# AHNAK Neuroblast differentiation-associated protein AHNAK in Homo sapiens [Q09666] (entries 1 to 298 of 2989)

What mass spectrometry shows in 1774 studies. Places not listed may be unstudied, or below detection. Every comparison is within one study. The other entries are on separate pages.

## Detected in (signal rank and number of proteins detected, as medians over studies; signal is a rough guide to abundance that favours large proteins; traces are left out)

  SNU-C5 cells (Homo sapiens with Escherichia coli)	#1 of 9100 (1 study)
  JJN-3 cells	#1 of 8400 (1 study)
  SNU-C5 cells	#1 of 8000 (1 study)
  MEL202 R625G-DEG cells	#1 of 7900 (1 study)
  renal proximal tubular epithelial cells	#1 of 7500 (1 study)
  urothelial cells (Homo sapiens with BK polyomavirus)	#1 of 7500 (1 study)
  renal proximal tubular epithelial cells (Homo sapiens with BK polyomavirus)	#1 of 7500 (1 study)
  urothelial cells	#1 of 7500 (1 study)
  MCF7 and T47D cells	#1 of 7400 (1 study)
  1BR3-hTERT cells	#1 of 7400 (1 study)
  LM2 cells	#1 of 7400 (1 study)
  fibroblasts (Homo sapiens with Murine respirovirus)	#1 of 7300 (1 study)
  THP-1 macrophages (Homo sapiens with Vaccinia virus)	#1 of 7200 (1 study)
  osteosarcoma cells	#1 of 7100 (1 study)
  osteoblasts	#1 of 7100 (1 study)
  giant cell tumor of bone cells	#1 of 7000 (1 study)
  HFFF-TERT fibroblasts (Homo sapiens with Human betaherpesvirus 5)	#1 of 7000 (2 studies)
  HFFF-TERT fibroblasts (Homo sapiens with Vaccinia virus)	#1 of 6900 (2 studies)
  HFFF-TERT fibroblasts	#1 of 6900 (2 studies)
  fibroblasts (Homo sapiens with Human betaherpesvirus 5)	#1 of 6900 (1 study)
  mesangial cells	#1 of 6800 (1 study)
  HFFF2 cells (Homo sapiens with Human betaherpesvirus 5)	#1 of 6800 (1 study)
  HFFF2 cells	#1 of 6700 (1 study)
  fibroblasts (Homo sapiens with human cytomegalovirus)	#1 of 6600 (1 study)
  SNU-423 cells	#1 of 6600 (1 study)
  pericytes (Homo sapiens with Severe acute respiratory syndrome coronavirus 2)	#1 of 6500 (1 study)
  pericytes (Homo sapiens with Human immunodeficiency virus 1 with Severe acute respiratory syndrome coronavirus 2)	#1 of 6500 (1 study)
  pericytes	#1 of 6500 (1 study)
  A549 cells (Homo sapiens with Simian adenovirus Y25 with Severe acute respiratory syndrome coronavirus 2)	#1 of 6400 (1 study)
  proximal tubular epithelial cells	#1 of 6400 (1 study)
  cervical squamous cell carcinoma cells	#1 of 6300 (1 study)
  SKOV3-IP1 cells	#1 of 6300 (1 study)
  tumor	#1 of 6200 (1 study)
  ovarian clear cell carcinoma cells	#1 of 6100 (1 study)
  MRC-5 cells (Homo sapiens with Simian adenovirus Y25 with Severe acute respiratory syndrome coronavirus 2)	#1 of 5900 (1 study)
  HaCaT cells (Homo sapiens with Human alphaherpesvirus 1)	#1 of 5800 (1 study)
  HFFF-TERT fibroblasts (Homo sapiens with human cytomegalovirus)	#1 of 5800 (1 study)
  testis	#1 of 5700 (1 study)
  MDA-MB-231-LM2 cells	#1 of 5600 (1 study)
  low-grade serous ovarian carcinoma cell lines	#1 of 5500 (1 study)
  CD4+CCR6+ T cells	#1 of 5000 (1 study)
  embryoid bodies	#1 of 4700 (1 study)
  SK-N-SH cells (Homo sapiens with Severe acute respiratory syndrome coronavirus 2)	#1 of 4600 (1 study)
  HLE-B3 cells	#1 of 4600 (1 study)
  AC16 cells (Homo sapiens with Severe acute respiratory syndrome coronavirus 2)	#1 of 4400 (1 study)
  HK-2 cells (Homo sapiens with Severe acute respiratory syndrome coronavirus 2)	#1 of 4300 (1 study)
  endothelial cells	#1 of 4300 (1 study)
  mammary epithelial and breast cancer cell lines	#1 of 4300 (1 study)
  OKF6/TERT1 cells	#1 of 4100 (1 study)
  internal thoracic artery endothelial cells	#1 of 3000 (1 study)
  Patu-T cells	#1 of 2800 (1 study)
  SGBS preadipocytes	#1 of 2600 (1 study)
  HFE145 cells	#1 of 2400 (1 study)
  Caco-2 cells (Homo sapiens with Severe acute respiratory syndrome coronavirus 2)	#2 of 5100 (4 studies, 1 to 14)
  synovial fibroblasts	#1 of 2200 (3 studies, 1 to 20)
  NCI-H929 cells	#2 of 8500 (1 study)
  HCA2 fibroblasts	#1 of 2000 (1 study)
  NCI-H1568 cells	#2 of 7200 (1 study)
  SW1990 cells	#2 of 7000 (1 study)
  SUIT-2.028 cells	#1 of 1700 (1 study)
  synovial membrane	#2 of 7000 (1 study)
  MCF7-TR cells	#1 of 1300 (1 study)
  bladder cancer cell lines	#2 of 4900 (1 study)
  1321N1 cells	#3 of 11000 (1 study)
  A1847 cells	#2 of 4400 (1 study)
  kidney tubular epithelial cells	#3 of 9200 (1 study)
  BeWo b30 cells	#2 of 4000 (1 study)
  urothelial tumor cells	#2 of 3700 (1 study)
  coronary artery	#1 of 880 (1 study)
  SU.86.86 cells	#3 of 7900 (1 study)
  iPSC-derived retinal pigment epithelium	#3 of 7600 (1 study)
  A-498 cells	#3 of 7400 (1 study)
  A549-hACE2 cells	#3 of 6700 (1 study)
  GP2d cells	#3 of 6200 (1 study)
  luminal progenitor cells	#3 of 5800 (1 study)
  Hs 578T cells	#3 of 5600 (2 studies)
  A549 cells (Homo sapiens with Human adenovirus C serotype 5)	#3 of 5600 (1 study)
  outer foreskin	#1 of 600 (1 study)
  VM-Cub-1 cells	#2 of 2400 (1 study)
  inner foreskin	#1 of 580 (1 study)
  HFF-1 cells (Homo sapiens with Human betaherpesvirus 5)	#3 of 5100 (1 study)
  KYSE-270 cells	#4 of 8300 (1 study)
  iPSC-derived astrocytes (Homo sapiens with JC polyomavirus)	#4 of 7600 (1 study)
  mitral valve	#2 of 1900 (2 studies)
  pancreatic neuroendocrine neoplasm	#4 of 7000 (1 study)
  GAMG cells	#4 of 7000 (2 studies)
  liver sinusoidal endothelial cells	#4 of 6800 (1 study)
  urothelial tumoroids	#3 of 3800 (1 study)
  A549-hACE2 cells (Homo sapiens with Severe acute respiratory syndrome coronavirus 2)	#4 of 6700 (1 study)
  BJ-5ta cells	#4 of 6400 (1 study)
  pancreatic cancer cell lines	#3 of 3500 (1 study)
  tumor pericytes	#4 of 5600 (1 study)
  cartilage chondrocytes	#3 of 3100 (1 study)
  valve interstitial cells	#5 of 7600 (1 study)
  BT-549 cells	#4 of 4800 (3 studies, 1 to 160)
  SW1710 cells	#3 of 2500 (1 study)
  myospheres	#3 of 2500 (1 study)
  SCC13 cells	#4 of 4400 (1 study)
  HBLAK cells	#3 of 2400 (1 study)
  Hep3B2.1-7 cells	#5 of 6600 (1 study)
  breast cell lines	#3 of 2300 (1 study)
  hepatic stellate cells	#5 of 6400 (1 study)
  skin-derived mast cells	#4 of 4100 (1 study)
  bone marrow mesenchymal stromal cells	#4 of 4800 (2 studies, 4 to 5)
  HUVEC-CS cells	#5 of 5900 (1 study)
  monocyte-derived dendritic cells	#3 of 2100 (1 study)
  meibomian gland carcinoma cells	#4 of 3800 (1 study)
  mammary xenograft tumor (Homo sapiens with Mus musculus)	#6 of 8100 (1 study)
  astrocytes (Homo sapiens with Severe acute respiratory syndrome coronavirus 2)	#5 of 5600 (1 study)
  pleura	#5 of 5500 (1 study)
  Tig120 fibroblasts	#4 of 3500 (1 study)
  N/TERT-1 keratinocytes	#6 of 6900 (1 study)
  trophectoderm stem cells	#4 of 3000 (1 study)
  dental pulp stem cells	#5 of 4400 (1 study)
  iris	#4 of 2800 (1 study)
  SF188 cells	#4 of 2800 (1 study)
  skin fibroblasts	#5 of 4100 (9 studies, middle half 3 to 35)
  peripheral blood leukocytes	#5 of 4100 (1 study)
  HFF cells infected with parasites (Toxoplasma gondii with Homo sapiens)	#5 of 4000 (1 study)
  MRC-5 cells	#5 of 3500 (3 studies, 1 to 57)
  hepatic progenitor cells	#5 of 3400 (1 study)
  podocytes	#4 of 2700 (2 studies, 3 to 6)
  dermal lymphatic endothelial cells	#6 of 4600 (1 study)
  foreskin fibroblasts	#5 of 3000 (3 studies, 1 to 57)
  MDA-MB-468 cells	#7 of 5600 (5 studies, 2 to 110)
  astrocytes (Homo sapiens with Human immunodeficiency virus 1 with Severe acute respiratory syndrome coronavirus 2)	#7 of 5600 (1 study)
  Panc 10.05 cells	#7 of 5500 (1 study)
  C-28/I2 cells	#6 of 3800 (1 study)
  TEX cells	#8 of 6800 (1 study)
  WI-38 cells	#5 of 2500 (1 study)
  ERα-CALUX cells	#7 of 4700 (1 study)
  HBEC3-KT cells	#7 of 4600 (1 study)
  lymph node perfusate	#4 of 1500 (1 study)
  SK-N-SH cells	#6 of 3300 (1 study)
  hepatocyte-like cells	#6 of 3300 (1 study)
  GSC456 glioblastoma stem cells	#9 of 7000 (1 study)
  kidney endothelial cells	#10 of 8500 (1 study)
  adipose tissue mast cells	#6 of 3000 (1 study)
  liver microtissues	#4 of 1300 (1 study)
  U2OS cells	#8 of 4800 (20 studies, middle half 2 to 99)
  ACH-3P cells	#6 of 2600 (1 study)
  lung endothelial cells	#11 of 8500 (1 study)
  ABC-1 cells	#7 of 3300 (1 study)
  RERF-LC-KJ cells	#7 of 3300 (1 study)
  Huh7 cells (Homo sapiens with SARS coronavirus)	#10 of 6500 (1 study)
  coronary artery smooth muscle cells	#8 of 3600 (2 studies, 6 to 9)
  PNT1A cells	#10 of 5300 (1 study)
  H4 cells	#10 of 5100 (1 study)
  Huh7 cells (Homo sapiens with Severe acute respiratory syndrome coronavirus 2)	#11 of 5900 (2 studies, 1 to 21)
  mural thrombus	#6 of 1700 (1 study)
  brown adipocytes	#8 of 3100 (1 study)
  N/TERT keratinocytes	#10 of 4700 (1 study)
  KMS-34 cells	#10 of 4700 (1 study)
  UM-UC-3 cells	#10 of 4100 (2 studies, 3 to 16)
  786-O cells	#6 of 1600 (3 studies, 4 to 13)
  A549 cells (Homo sapiens with Severe acute respiratory syndrome coronavirus 2)	#10 of 4100 (4 studies, 1 to 230)
  bronchial epithelial cells (Homo sapiens with Severe acute respiratory syndrome-related coronavirus)	#11 of 5400 (1 study)
  cardiac endothelial cells	#14 of 8400 (1 study)
  meningioma	#5 of 1100 (3 studies, 3 to 70)
  endothelial colony forming cells	#14 of 8300 (1 study)
  retinal pigment epithelium	#13 of 7100 (1 study)
  CD34+ hematopoietic stem/progenitor cells	#13 of 7000 (1 study)
  kidney tubulointerstitium	#13 of 6800 (1 study)
  DKFZ-BT40 cells	#12 of 5600 (1 study)
  KM12L4a cells	#12 of 5600 (1 study)
  SUM159PT cells	#12 of 5600 (6 studies, 1 to 450)
  gastric cancer cell lines	#14 of 7500 (1 study)
  bronchial epithelial cells (Homo sapiens with Severe acute respiratory syndrome coronavirus 2)	#12 of 5400 (1 study)
  bronchial epithelial cells	#10 of 3700 (3 studies, 4 to 29)
  triple-negative breast cancer cells	#8 of 2300 (1 study)
  SeAx cells	#10 of 3500 (1 study)
  RPMI-8226 cells	#12 of 4900 (3 studies, 1 to 180)
  RPTEC/TERT1 cells	#10 of 3300 (2 studies, 6 to 14)
  SCaBER cells	#13 of 5400 (1 study)
  aortic endothelial cells	#14 of 6100 (2 studies, 5 to 23)
  SW480 and SW620 cells	#11 of 3700 (1 study)
  brain endothelial cells	#17 of 8500 (1 study)
  infrarenal aorta	#9 of 2300 (1 study)
  LS180 cells	#20 of 11000 (1 study)
  myoblasts (Homo sapiens with Zika virus)	#11 of 3300 (1 study)
  spleen	#11 of 3200 (1 study)
  SK-N-SH cells (Homo sapiens with West Nile virus)	#11 of 3200 (1 study)
  cultured cancer cells	#18 of 8300 (1 study)
  craniopharyngioma	#12 of 3600 (1 study)
  memory T cells	#15 of 5500 (1 study)
  midbrain organoids	#16 of 6300 (1 study)
  mesenchymal stem cells	#14 of 4800 (4 studies, 1 to 270)
  skin mast cells	#11 of 2900 (1 study)
  liver endothelial cells	#19 of 8400 (1 study)
  SK-OV-3 cells	#13 of 3900 (5 studies, 1 to 530)
  JSQ-3 cells	#12 of 3300 (1 study)
  SK-N-SH cells (Homo sapiens with Japanese encephalitis virus)	#12 of 3200 (1 study)
  right atrium	#16 of 5200 (2 studies, 4 to 27)
  bone marrow stromal stem cells	#13 of 3700 (1 study)
  HPAC cells	#14 of 4300 (2 studies, 12 to 16)
  HPDE cells	#11 of 2500 (1 study)
  NCI-H292 cells	#10 of 2000 (1 study)
  NUGC-4 cells	#11 of 2300 (1 study)
  fibroblasts	#18 of 5700 (6 studies, 1 to 72)
  Calu-3 cells	#20 of 7400 (2 studies, 2 to 38)
  MDA-MB-231 cells	#15 of 4100 (40 studies, middle half 3 to 33)
  placenta barrier model	#20 of 7000 (1 study)
  dermal fibroblasts	#18 of 5300 (10 studies, middle half 12 to 32)
  HFE cells	#10 of 1700 (1 study)
  TIG-3 cells	#20 of 6700 (1 study)
  MDA-MB-436 cells	#10 of 1600 (1 study)
  Calu-3 cells (Homo sapiens with Severe acute respiratory syndrome coronavirus 2)	#22 of 7400 (4 studies, 2 to 120)
  regulatory T cells	#14 of 3100 (1 study)
  blood outgrowth endothelial cells	#23 of 8300 (1 study)
  A431/CCKBR cells	#15 of 3500 (1 study)
  AsPC-1 cells	#16 of 4000 (3 studies, 4 to 25)
  nasal mucosa	#12 of 2400 (2 studies, 2 to 23)
  brain microvascular endothelial cells	#18 of 4900 (5 studies, 14 to 72)
  colon submucosa/wall	#15 of 3000 (1 study)
  HCCLM3 cells	#21 of 5800 (1 study)
  NCH82 cells	#14 of 2600 (1 study)
  SW48 cells	#16 of 3400 (1 study)
  T47D cells	#18 of 4300 (8 studies, middle half 3 to 110)
  PL45 cells	#14 of 2500 (1 study)
  BxPC-3 cells	#15 of 2800 (4 studies, 14 to 140)
  honeycomb cyst airway	#17 of 3500 (1 study)
  WPMY-1 cells	#16 of 3100 (1 study)
  medulla-derived Silk-Ovarioids	#7 of 580 (1 study)
  cortex-derived Silk-Ovarioids	#7 of 580 (1 study)
  trophoblast stem cells	#21 of 5200 (2 studies, 1 to 41)
  PC-3 and PC-3M cells	#15 of 2600 (1 study)
  LS1034 cells	#26 of 7900 (1 study)
  cancer-associated fibroblasts	#24 of 6700 (2 studies, 1 to 48)
  SK-MEL-28 cells	#25 of 7000 (2 studies, 4 to 46)
  HaCaT cells	#14 of 2200 (10 studies, middle half 4 to 50)
  epidermis	#13 of 1900 (5 studies, 8 to 57)
  enteroids	#24 of 6300 (1 study)
  stem cell-derived cardiomyocyte aggregates	#19 of 4000 (1 study)
  acute myeloid leukemia cells	#20 of 4300 (1 study)
  organotypic epidermis	#25 of 6700 (1 study)
  CHLA-266 cells	#16 of 2700 (1 study)
  iPSC-derived podocytes	#18 of 3400 (1 study)
  myoblasts	#16 of 2700 (2 studies, 9 to 23)
  lentoid bodies	#29 of 8700 (1 study)
  visceral adipose tissue	#15 of 2300 (3 studies, 9 to 38)
  ovarian carcinoma	#21 of 4400 (1 study)
  DKFZ-BT66 cells	#24 of 5700 (1 study)
  RKO cells	#23 of 5200 (9 studies, middle half 16 to 34)
  H292 cells	#13 of 1700 (1 study)
  colon mucosa	#20 of 3700 (4 studies, 7 to 35)
  MIA PaCa-2 cells	#23 of 5200 (12 studies, middle half 16 to 120)
  amnion	#15 of 2100 (1 study)
  PC-3 cells	#24 of 5200 (11 studies, middle half 8 to 40)
  Ewing sarcoma xenograft tumors (Homo sapiens with Mus musculus)	#25 of 5600 (1 study)
  HUVEC	#26 of 6000 (7 studies, 2 to 100)
  SK-BR-3 cells	#25 of 5600 (3 studies, 4 to 73)
  Mono-Mac-6 cells	#26 of 6000 (1 study)
  MM6 cells	#26 of 5900 (1 study)
  DLD-1 cells	#21 of 3800 (9 studies, middle half 20 to 110)
  CD3+ T cells	#19 of 3100 (1 study)
  A549 cells	#27 of 6200 (33 studies, middle half 8 to 110)
  aortic smooth muscle cells	#25 of 5300 (1 study)
  ARPE-19 cells	#28 of 6600 (2 studies, 3 to 53)
  uterine fluid	#17 of 2400 (1 study)
  SiHa cells (Homo sapiens with Human papillomavirus type 16)	#22 of 3900 (1 study)
  intestinal epithelial cell monolayers	#26 of 5500 (1 study)
  bone marrow-derived mesenchymal stromal cells	#9 of 650 (1 study)
  ileum	#21 of 3500 (1 study)
  Capan-2 cells	#22 of 3700 (2 studies, 21 to 22)
  EA.hy926 cells	#32 of 7900 (2 studies, 16 to 48)
  exocrine pancreas parenchyma	#18 of 2500 (1 study)
  PEO1 cells	#29 of 6300 (1 study)
  pancreatic tumor	#32 of 7600 (3 studies, 8 to 61)
  U251 cells	#27 of 5400 (3 studies, 24 to 370)
  peripheral blood leukemia cells	#28 of 5600 (3 studies, 14 to 28)
  Huh7 cells (Homo sapiens with MERS coronavirus)	#31 of 6900 (1 study)
  SQ20B cells	#22 of 3200 (1 study)
  vagina (microbial community with Homo sapiens)	#9 of 520 (1 study)
  iPSC-derived myoblasts	#30 of 5700 (1 study)
  muscle-tendon tissue	#22 of 3000 (1 study)
  Hs 766T cells	#21 of 2700 (1 study)
  MCF10A cells	#24 of 3400 (11 studies, middle half 10 to 56)
  nasal epithelium ALI culture	#27 of 4300 (1 study)
  BT-474 cells	#32 of 5800 (4 studies, 1 to 150)
  SCC61 cells	#24 of 3300 (1 study)
  ovarian tumor	#36 of 7300 (3 studies, 29 to 62)
  A549 cells (Homo sapiens with Influenza A virus)	#36 of 7100 (4 studies, 16 to 100)
  monocytes	#23 of 2900 (4 studies, 8 to 350)
  H1792 cells	#23 of 2900 (1 study)
  glomerulus	#18 of 1600 (6 studies, 8 to 84)
  THP-1 cells (Homo sapiens with Mycobacterium marinum)	#24 of 3100 (1 study)
  HSMM-C3 cells	#28 of 4100 (1 study)
  WM239A cells	#37 of 7200 (1 study)
  SUIT-2 cells	#22 of 2500 (1 study)
  HPAF-II cells	#23 of 2700 (3 studies, 22 to 24)
  peripheral blood AML blasts	#33 of 5500 (1 study)
  gingival fibroblasts (Homo sapiens with Human alphaherpesvirus 1)	#32 of 5200 (1 study)
  NCI-H1650 cells	#26 of 3300 (1 study)
  hTERT RPE-1 cells	#38 of 7100 (3 studies, 3 to 61)
  LX-2 cells	#38 of 7300 (2 studies, 24 to 53)
  LNCaP AI cells	#37 of 6700 (1 study)
  LPS141 cells	#37 of 6600 (1 study)
  CHME3 cells	#28 of 3800 (1 study)